**A0A140VJC8 Amyloid-beta A4 protein, Homo sapiens**

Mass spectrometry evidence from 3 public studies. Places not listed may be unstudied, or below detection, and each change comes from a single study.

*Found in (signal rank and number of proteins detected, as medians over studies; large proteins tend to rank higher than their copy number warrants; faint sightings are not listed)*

craniopharyngioma	rank 1300 of 5300 (1 study)
gingival fibroblasts (Homo sapiens with Human alphaherpesvirus 1)	rank 2100 of 5200 (1 study)

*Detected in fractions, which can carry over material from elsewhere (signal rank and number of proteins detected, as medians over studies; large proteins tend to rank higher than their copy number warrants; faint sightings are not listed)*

RPE-1 cells, culture medium	rank 48 of 410 (1 study)